## Pseudomonas aeruginosa ampDh2 N-acetylmuramoyl-L-alanine amidase

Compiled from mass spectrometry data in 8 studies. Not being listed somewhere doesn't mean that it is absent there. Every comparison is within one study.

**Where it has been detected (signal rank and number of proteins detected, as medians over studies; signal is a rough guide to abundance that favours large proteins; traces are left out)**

- cultured cells (Pseudomonas aeruginosa with Pseudomonas phage WCHPA-P1): rank 1500 of 3400 (1 study)
- cultured cells (Pseudomonas aeruginosa with Pseudomonas phage phiKZ): rank 1600 of 3300 (1 study)
- cultured cells: rank 1800 of 3100 (6 studies, 1300 to 2300)
- intracellular in epithelial cells (Pseudomonas aeruginosa with Homo sapiens): rank 2400 of 4200 (1 study)

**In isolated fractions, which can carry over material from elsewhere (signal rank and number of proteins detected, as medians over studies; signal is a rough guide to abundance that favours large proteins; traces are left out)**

- cultured cells, membranes: rank 97 of 430 (1 study)
- cultured cells, extracellular vesicles: rank 350 of 1200 (1 study)

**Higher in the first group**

- carbenicillin (4 h) vs untreated 4 h control — Pseudomonas aeruginosa clinical isolate LESB58 grown in cation-adjusted Mueller-Hinton broth — 2-fold (n=4)